## Chaetomium thermophilum CTHT_0027970 Glutamate dehydrogenase

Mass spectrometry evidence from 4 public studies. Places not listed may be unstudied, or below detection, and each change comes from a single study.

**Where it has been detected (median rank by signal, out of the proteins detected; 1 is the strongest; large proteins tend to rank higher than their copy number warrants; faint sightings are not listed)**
  cultured cells | rank 170 of 5000 (1 study)
  mycelium | rank 260 of 3700 (1 study)

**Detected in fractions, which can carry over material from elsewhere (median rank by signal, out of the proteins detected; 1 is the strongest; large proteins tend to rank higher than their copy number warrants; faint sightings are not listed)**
  cultured cells, high-molecular-weight SEC fractions | rank 360 of 3000 (1 study)

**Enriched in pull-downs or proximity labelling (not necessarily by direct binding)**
  ribosome-pellet fraction of anti-FLAG pull-downs from Chaetomium thermophilum membranes; SND3-TwinStrep/CCDC47-FLAG pull-down vs wild-type control pull-down, both in the ribosome-pellet fraction: 2.4x (n=4)